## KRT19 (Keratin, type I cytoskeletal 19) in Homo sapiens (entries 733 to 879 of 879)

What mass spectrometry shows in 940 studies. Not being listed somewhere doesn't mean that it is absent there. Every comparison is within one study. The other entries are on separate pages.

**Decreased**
- replicative senescent vs proliferative cells [human IMR90 lung fibroblasts]: 3.8-fold (n=4)
- replicative senescence vs proliferative, both treated with 8 uM Bortezomib for 4 h [human IMR90 lung fibroblasts]: 3.3-fold (n=4)
- Ngn2-induced neurons (18 days) vs hiPSCs [human hiPSC-derived Ngn2-induced neurons vs human hiPSCs]: 30-fold (n=2)
- 9 days of differentiation vs undifferentiated iPSCs [human iPSC-derived NGN2-induced glial-free excitatory neurons (igNeurons) differentiated from iPSCs]: 8.9-fold (n=3)
- day 14 of neuronal induction vs undifferentiated iPSCs [human iPSC-derived cells carrying doxycycline-inducible NGN2, cultured feeder-free]: 2.4-fold (n=3)
- day 60 vs day 5 of maturation, wild type [human iPSC-derived cardiomyocytes]: 30-fold (n=3)
- day 60 vs day 5 of maturation, cTnC D65A mutant [human iPSC-derived cardiomyocytes]: 49-fold (n=3)
- day 3 of neuronal differentiation vs undifferentiated iPSCs [human KOLF2.1J iPSCs differentiated into neurons in culture]: 3.7-fold (n=5)
- day 7 of neuronal differentiation vs undifferentiated iPSCs [human KOLF2.1J iPSCs differentiated into neurons in culture]: 7.6-fold (n=5)
- day 10 of neuronal differentiation vs undifferentiated iPSCs [human KOLF2.1J iPSCs differentiated into neurons in culture]: 15-fold (n=5)
- day 14 of neuronal differentiation vs undifferentiated iPSCs [human KOLF2.1J iPSCs differentiated into neurons in culture]: 15-fold (n=5); this study has 2 more such comparisons
- day 5 vs day 0 of doxycycline-induced NGN3 differentiation [human NGN3-inducible iPSC-derived neurons (NGN3m line) differentiated in culture]: 2.5-fold (n=3)
- day 5 vs day 3 of doxycycline-induced NGN3 differentiation [human NGN3-inducible iPSC-derived neurons (NGN3m line) differentiated in culture]: 1.8-fold (n=3)
- chronic BRAF-inhibitor resistant vs parental, both DMSO-treated [human K029A melanoma cells]: 4.8-fold (n=3)
- pitavastatin plus GGPP vs pitavastatin alone, in BRAF-inhibitor resistant cells [human K029A melanoma cells]: 2.9-fold (n=3)
- chromophobe renal cell carcinoma tumour vs adjacent healthy kidney tissue [adjacent non-tumour kidney tissue from patients with chromophobe renal cell carcinoma]: 7-fold (n=10)
- hepatocellular carcinoma vs intrahepatic cholangiocarcinoma on normal liver [fresh-frozen tumour tissue from patients with liver or bile duct cancers]: 37-fold (n=6)
- hepatocellular carcinoma tumor vs adjacent non-tumorous liver [immune cell-depleted cell pellets (tumor, hepatocyte and stromal cells) from liver tissue of patients with hepatocellular carcinoma]: 4.5-fold (n=29)
- LNCaP prostate cancer cells vs benign RWPE-1 cells, both in MEM [human LNCaP prostate cancer cells vs human RWPE-1 benign prostate epithelial cells]: 7.8-fold (n=3)
- large cell carcinoma vs adenocarcinoma [early-stage non-small cell lung cancer tumours]: 1.3-fold (n=22)
- large cell neuroendocrine carcinoma vs adenocarcinoma [early-stage non-small cell lung cancer tumours]: 1.6-fold (n=10)
- tamoxifen-resistant (TAMR) vs parental, both serum-starved and unstimulated [human MCF7 breast cancer cells]: 2.2-fold (n=3)
- fixed for 24 h (1) vs fresh [single human MDA cells]: 2.6-fold (n=19)
- actinomycin D (18 h) vs untreated [human MDA-MB-231 breast cancer cells]: 1.5-fold (n=5)
- day 2 vs day 0 of adipogenic induction, no inhibitor [human mesenchymal stem cells during induced adipogenic differentiation]: 3.7-fold (n=3)
- IGF1 supplementation vs none, day 5 of differentiation [primary human myotubes differentiated in culture from skeletal muscle myoblasts in serum-free medium]: 3.4-fold (n=4)
- IGF1 supplementation vs none, day 7 of differentiation [primary human myotubes differentiated in culture from skeletal muscle myoblasts in serum-free medium]: 3.7-fold (n=4)
- IGF1 supplementation vs none, day 8 of differentiation [primary human myotubes differentiated in culture from skeletal muscle myoblasts in serum-free medium]: 2.7-fold (n=4)
- IGF1 supplementation vs none, day 10 of differentiation [primary human myotubes differentiated in culture from skeletal muscle myoblasts in serum-free medium]: 2.6-fold (n=4)
- day 10 vs day 1 of differentiation, with IGF1 [primary human myotubes differentiated in culture from skeletal muscle myoblasts in serum-free medium]: 2.6-fold (n=4)
- ALKAL2 with lorlatinib vs ALKAL2 alone, 24 h [human NB1 neuroblastoma cells]: 1.7-fold (n=2)
- neural progenitor cells vs pluripotent stem cells [neural progenitor cells differentiated from human induced pluripotent stem cells vs human induced pluripotent stem cells]: 170-fold (n=6)
- day 21 neural stem cells vs day 0 iPSCs [3D neural stem cell spheroids derived from human SBAD2 iPSCs by neural induction vs human SBAD2 induced pluripotent stem cells]: 40-fold (n=5)
- wheldone (1 µM, 24 h) vs DMSO [human OV231 ovarian cancer cells]: 6.1-fold (n=3)
- sotorasib (3 days) vs DMSO [human pancreatic ductal adenocarcinoma cells]: 1.9-fold (n=3)
- sotorasib (5 days) vs DMSO [human pancreatic ductal adenocarcinoma cells]: 3.2-fold (n=3)
- JWJ-01-306 (5 days) vs DMSO [human pancreatic ductal adenocarcinoma cells]: 1.6-fold (n=3)
- periodontitis vs periodontally healthy [whole saliva of adults aged 55-64 years]: 1.8-fold (n=15)
- psoriatic lesional skin vs healthy skin [skin biopsies of human volunteers and psoriasis patients]: 3.5-fold (n=5)
- lesional vs normally looking skin of psoriasis patients [skin biopsies of human volunteers and psoriasis patients]: 2.7-fold (n=5)
- 2 days after wounding vs 1 day after wounding [full-thickness skin biopsies from leg wounds of healthy older adults]: 1.8-fold (n=14)
- 7 days after wounding vs 1 day after wounding [full-thickness skin biopsies from leg wounds of healthy older adults]: 2.6-fold (n=14)
- abrocitinib 4 weeks vs before treatment, lesional skin [skin tape strips from adults with moderate-to-severe atopic dermatitis, abrocitinib arm]: 2.4-fold (n=11)
- 8 days vs 0 min of differentiation [human pluripotent stem cells differentiating into cerebral organoids]: 1.4-fold (n=4)
- Sjögren's syndrome dry eye vs healthy subjects [tear fluid collected on Schirmer strips from human adults]: 5.7-fold (n=6)
- TBXT-inhibiting DARPin D4 vs control DARPin E3_5, both with non-targeting sgRNA [human UM-Chor1 chordoma cells expressing Cas9]: 6.9-fold (n=3)
- TBXT-inhibiting DARPin D4 vs control DARPin E3_5, both with IGFBP3 knockout [human UM-Chor1 chordoma cells expressing Cas9]: 6.9-fold (n=3)
- fibroid vs myometrium [uterine fibroid tissue from women undergoing surgery vs uterine myometrium tissue from women undergoing surgery for uterine fibroids]: 1.6-fold (n=39)
- reconditioning with whole blood vs decellularized [tissue-engineered human veins]: 2.1-fold (n=15)
- aging vs control [human WI-38 fibroblast cells]: 1.4-fold

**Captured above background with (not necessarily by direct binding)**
- V5-ATXN1 pull-down vs V5-EGFP pull-down, both after IFNα [anti-V5 pull-downs from human A549 cells expressing doxycycline-induced V5-tagged proteins]: quantified only in ATXN1 IFN (n=2)
- FLAG-PLIN5 pull-down vs FLAG-β-Gal pull-down [anti-FLAG pull-downs from human AC16 cardiomyocytes]: 3.4-fold (n=3)
- FLAG-PLIN5(Δ461-463) pull-down vs FLAG-β-Gal pull-down [anti-FLAG pull-downs from human AC16 cardiomyocytes]: 2.2-fold (n=3)
- NDUFA9 pull-down vs mitochondrial-targeted control, empty vector, DMSO [streptavidin pull-downs of mitochondrial fractions from human cultured cells expressing TurboID (BF) fusions]: 2.1-fold (n=3)
- SpCas9-Flag pull-down vs negative control pull-down [anti-FLAG pull-downs from human DU145 cells]: quantified only in SpCas9-Flag (n=3)
- PIH1D1 BioID vs EGFP BioID, with FBS [streptavidin pull-downs of BioID-labelled proteins from human Flp-In T-REx 293 cells]: quantified only in PIH1D1 FBS (n=3)
- ADAR1 p150 EAA mutant bait vs GFP control bait, no interferon [tagged-bait pull-downs from human Flp-In T-REx 293 cells]: 2.3-fold (n=3)
- BirA-ADAR1 p150 EAA mutant vs BirA-GFP, both interferon alpha 2a treated [BioID proximity-labeling pull-downs from human Flp-In T-REx 293 cells]: quantified only in p150 EAA IFN (n=3)
- RPN11-tag pull-down vs untagged wild-type control, both crosslinked [streptavidin pull-downs from human HCT116 cells]: 25-fold (n=2)
- RPN11-biotin pull-down vs untagged wild-type control, not crosslinked [streptavidin pull-downs from human HCT116 cells]: 34-fold (n=2)
- miniTurbo-NEDD4-1 proximity labeling vs miniTurbo alone [streptavidin pull-downs of biotinylated proteins from human T-REx Flp-In HEK293 cells expressing Flag-miniTurbo]: 2-fold (n=2)
- GFP-FIP200 pull-down vs GFP alone, complete medium [GFP-Trap pull-downs from doxycycline-induced human Flp-In T-REx 293 cells]: 7.8-fold (n=3)
- HA-miniTurboID-DPP9 S730A pull-down vs cells without bait, both with thapsigargin [streptavidin pull-downs of biotinylated proteins from human HEK293 DPP9 knockout Flp-In T-REx cells]: 7.9-fold (n=2)
- YAP1 antibody IP in parental cells vs YAP1 antibody IP in YAP1 knockout cells [endogenous immunopurifications from human HEK293A cells]: 7.5-fold (n=3)
- APEX2-SEC12 vs APEX2 alone, in parental cells [human 293T cells expressing APEX2 alone or APEX2-tagged ER exit site components]: 3.8-fold (n=4)
- APEX2-SEC13 vs APEX2 alone, in parental cells [human 293T cells expressing APEX2 alone or APEX2-tagged ER exit site components]: 4-fold (n=4)
- FLAG-BAD pull-down vs empty vector pull-down [anti-FLAG pull-downs from human HKE3 colon cancer cells]: 2.4-fold (n=6)
- AS25 monobody pull-down vs HA4 Y87A control monobody pull-down [streptavidin pull-downs with biotinylated monobodies from human K562 cell lysate]: 3.6-fold (n=3)
- HSP27 immunoprecipitation vs beads-only control [anti-HSP27 immunoprecipitations from human PC-3 prostate cancer cells]: 2.8-fold (n=3)

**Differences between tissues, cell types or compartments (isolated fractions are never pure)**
- embryonal carcinoma cells vs foreskin fibroblasts [Homo sapiens]: 130-fold higher (n=3)
- adipocyte-fraction EVs vs stromal vascular fraction EVs [Homo sapiens extracellular vesicles]: 7.1-fold lower (n=11)
- anion exchange late peak vs protein extract [guanidine-HCl extracts of thoracic aortic aneurysm tissue from patients]: 2.5-fold higher (n=3)
- anion exchange early peak vs protein extract [guanidine-HCl extracts of thoracic aortic aneurysm tissue from patients]: 5.9-fold higher (n=3)
- anion exchange late peak vs early peak [guanidine-HCl extracts of thoracic aortic aneurysm tissue from patients]: 2-fold lower (n=3)
- blood outgrowth endothelial cells vs umbilical vein endothelial cells, both untreated [Homo sapiens]: 6.1-fold higher (n=3)
- immune-enriched vs tumor-enriched cellular neighborhood [archival FFPE triple-negative breast cancer tissue, laser-microdissected cellular neighborhoods]: 2.8-fold lower (n=4)
- nucleus vs cytosol, resting cells [Homo sapiens CD4+ T cells]: 3.2-fold higher (n=3)
- DCX-YFP positive vs negative cells, time point 3 [FACS-sorted cells from human cerebral organoids carrying a DCX-YFP reporter]: quantified only in DCX- tp3 (n=3)
- nucleus vs cytoplasm in mock-infected cells [Homo sapiens cultured cells]: 21-fold higher (n=4)
- cultured fibroblasts vs cultured keratinocytes [Homo sapiens]: 540-fold lower (n=5)
- supermeres vs extracellular vesicle pellet, 2D culture [conditioned medium of human DiFi colorectal cancer cells]: 4.3-fold higher (n=3)
- supermeres vs extracellular vesicle pellet, 3D culture [conditioned medium of human DiFi colorectal cancer cells]: 2.8-fold higher (n=3)
- embryonic stem cells vs foreskin fibroblasts [Homo sapiens]: 120-fold higher (n=3)
- epithelium overlying fibroblastic foci vs IPF alveoli [laser-capture microdissected formalin-fixed lung tissue from humans]: 2.1-fold higher (n=11)
- fibroblastic foci vs IPF alveoli [laser-capture microdissected formalin-fixed lung tissue from humans]: 4.8-fold lower (n=12)
- fibroblasts vs iPSCs [Homo sapiens]: 1.7-fold lower (n=3)
- nuclear vs cytoplasmic fraction, mock-infected [Homo sapiens foreskin fibroblasts]: 19-fold higher (n=3)
- tumor cell regions vs cancer-associated fibroblast regions [Homo sapiens]: 12-fold higher (n=3)
- immortalized HCMEC/D3 cells vs primary HBMVEC [Homo sapiens]: 2.3-fold lower (n=3)
- HCT116 vs HCT15 cells, both with BSA vehicle [Homo sapiens]: 2.3-fold higher (n=6)
- hepatic stellate cells vs hepatocytes [Homo sapiens]: 38-fold higher (n=3)
- HepG2 cells vs PH5CH hepatocytes [Homo sapiens]: 2.4-fold higher (n=3)
- HLE cells vs PH5CH hepatocytes [Homo sapiens]: 1.8-fold lower (n=3)
- HT-29 cells vs iPSCs [Homo sapiens]: 5-fold higher (n=3)
- Huh-7 Lunet hepatoma cells vs HEK293 cells [Homo sapiens]: quantified only in Huh-7 Lunet (n=4)
- HUVECs vs iPSCs [Homo sapiens]: 11-fold lower (n=3)
- hiPS cells vs HEK293 cells, both carrying inducible KRAB-dCas9 [Homo sapiens]: 33-fold higher (n=3)
- KURAMOCHI vs OVSAHO cells [Homo sapiens]: 8.1-fold higher (n=6)
- KURAMOCHI vs NIHOVCAR3 cells [Homo sapiens]: 9-fold lower (n=6)
- KURAMOCHI vs CAOV3 cells [Homo sapiens]: 6.4-fold lower (n=6)
- MCF-7 vs HEK293 cells [Homo sapiens]: 19-fold higher (n=3)
- MoVes vs small EVs [extracellular vesicles from human MDA-MB-231 breast cancer cells]: 2.3-fold lower (n=3)
- extracellular vesicle fraction vs soluble factor fraction [serum-free conditioned medium of human MRC5 lung fibroblasts]: 11-fold higher (n=5)
- ductal organoids vs exocrine tissue [Homo sapiens]: 37-fold higher (n=2)
- islets vs exocrine tissue, non-pregnant [Homo sapiens]: 2.7-fold lower (n=6)
- stroma vs tumor epithelium [Homo sapiens]: 19-fold lower (n=15)
- PC3 vs 22RV1 cells, both vehicle controls in full medium [Homo sapiens]: 1.6-fold higher (n=2)
- RKO cells vs iPSCs [Homo sapiens]: 2.3-fold lower (n=3)
- SCC-25 cells vs HSC-6 cells [Homo sapiens]: 33-fold higher (n=3)
- small extracellular vesicles vs cell lysate [human SW480 colorectal cancer cells]: 22-fold lower (n=3)
- large extracellular vesicles vs cell lysate [human SW480 colorectal cancer cells]: 14-fold lower (n=3)
- small membrane-bound remnants vs cell lysate [human SW480 colorectal cancer cells]: 3.5-fold lower (n=3)
- small extracellular vesicles vs cell lysate [human SW620 colorectal cancer cells]: 18-fold lower (n=3)
- large extracellular vesicles vs cell lysate [human SW620 colorectal cancer cells]: 8.9-fold lower (n=3)
- small membrane-bound remnants vs cell lysate [human SW620 colorectal cancer cells]: 3.8-fold lower (n=3)
- extracellular vesicles vs whole cell lysate [Homo sapiens trophectoderm stem cells]: 18-fold lower (n=6)
- visceral vs subcutaneous adipose tissue [Homo sapiens]: 51-fold higher (n=32)

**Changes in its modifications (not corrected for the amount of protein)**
- K216 ubiquitylation (GlyGly on lysine) (P08727): atrial fibrillation vs sinus rhythm [left atrial appendage tissue of patients undergoing cardiac valve surgery]: 3.2-fold lower (n=3)
- S10 phosphorylation (P08727): vvDD-IL2 vaccinia virus infection vs mock [human PANC-1 pancreatic carcinoma cells]: 1.8-fold higher (n=4)
- S10 phosphorylation (P08727): LB-100 (4 µM, 12 h) vs untreated [human SW-480 colorectal adenocarcinoma cells]: 4.6-fold higher (n=4)
- S124 phosphorylation (P08727): vvDD-IL2 vaccinia virus infection vs mock [human PANC-1 pancreatic carcinoma cells]: 2.8-fold higher (n=4)
- S13 phosphorylation (P08727): vvDD-IL2 vaccinia virus infection vs mock [human PANC-1 pancreatic carcinoma cells]: 1.4-fold lower (n=4)
- S13 phosphorylation (P08727): 8 days vs 0 min of differentiation [human pluripotent stem cells differentiating into cerebral organoids]: 1.6-fold lower (n=4)
- S13 phosphorylation (P08727): LB-100 (4 µM, 12 h) vs untreated [human SW-480 colorectal adenocarcinoma cells]: 1.8-fold higher (n=4)
- S14 phosphorylation (P08727): vvDD-IL2 vaccinia virus infection vs mock [human PANC-1 pancreatic carcinoma cells]: 1.3-fold higher (n=4)
- S292 phosphorylation (P08727): LB-100 (4 µM, 12 h) vs untreated [human SW-480 colorectal adenocarcinoma cells]: 3.2-fold higher (n=4)
- S294 phosphorylation (P08727): vvDD-IL2 vaccinia virus infection vs mock [human PANC-1 pancreatic carcinoma cells]: 1.6-fold higher (n=4)
- S35 phosphorylation (P08727): CT45 siRNA vs control siRNA, carboplatin [human 59M ovarian cancer cells]: 1.7-fold lower (n=4)
- S35 phosphorylation (P08727): cisplatin for 24 h vs untreated, V5-CT45 cells [human OVCAR5 ovarian cancer cells]: 1.5-fold lower (n=4)
- S35 phosphorylation (P08727): 4 days vs 0 min of differentiation [human pluripotent stem cells differentiating into cerebral organoids]: 2-fold lower (n=4)
- S35 phosphorylation (P08727): 8 days vs 0 min of differentiation [human pluripotent stem cells differentiating into cerebral organoids]: 2.6-fold lower (n=4)
- S395 phosphorylation (P08727): cisplatin for 24 h vs untreated, V5 control cells [human OVCAR5 ovarian cancer cells]: 1.9-fold lower (n=4)
- S395 phosphorylation (P08727): vvDD-IL2 vaccinia virus infection vs mock [human PANC-1 pancreatic carcinoma cells]: 2.4-fold higher (n=4)
- S395 phosphorylation (P08727): LB-100 (4 µM, 12 h) vs untreated [human SW-480 colorectal adenocarcinoma cells]: 3.7-fold higher (n=4)
- S46 phosphorylation (P08727): cisplatin for 24 h vs untreated, V5-CT45 cells [human OVCAR5 ovarian cancer cells]: 2-fold lower (n=4)
- S46 phosphorylation (P08727): vvDD-IL2 vaccinia virus infection vs mock [human PANC-1 pancreatic carcinoma cells]: 2-fold higher (n=4)
- S46 phosphorylation (P08727): LB-100 (4 µM, 12 h) vs untreated [human SW-480 colorectal adenocarcinoma cells]: 4.5-fold higher (n=4)
- S54 phosphorylation (P08727): vvDD-IL2 vaccinia virus infection vs mock [human PANC-1 pancreatic carcinoma cells]: 1.7-fold higher (n=4)
- S58 phosphorylation (P08727): MRTX1257 (72 h) vs DMSO [human SW837 colorectal cancer cells]: 1.5-fold higher (n=4)
- S72 phosphorylation (P08727): MRTX1257 (72 h) vs DMSO [human NCI-H358 lung cancer cells]: 1.4-fold higher (n=4)
- S72 phosphorylation (P08727): cisplatin for 24 h vs untreated, V5-CT45 cells [human OVCAR5 ovarian cancer cells]: 2.5-fold lower (n=4)
- S72 phosphorylation (P08727): MRTX1257 (72 h) vs DMSO [human SW837 colorectal cancer cells]: 1.4-fold higher (n=4)
- T286 phosphorylation (P08727): vvDD-IL2 vaccinia virus infection vs mock [human PANC-1 pancreatic carcinoma cells]: 1.4-fold higher (n=4)
- T323 phosphorylation (P08727): vvDD-IL2 vaccinia virus infection vs mock [human PANC-1 pancreatic carcinoma cells]: 1.7-fold lower (n=4)
- T70 phosphorylation (P08727): MRTX1257 (72 h) vs DMSO [human SW837 colorectal cancer cells]: 1.4-fold higher (n=4)
- Y130 phosphotyrosine (P08727): ETC-159 (56 h) vs vehicle [orthotopic xenograft tumours of human HPAF-II pancreatic cancer cells in NSG mice]: 2.3-fold higher (n=5)
- Y131 phosphotyrosine (P08727): ETC-159 (56 h) vs vehicle [orthotopic xenograft tumours of human HPAF-II pancreatic cancer cells in NSG mice]: 2.1-fold higher (n=5)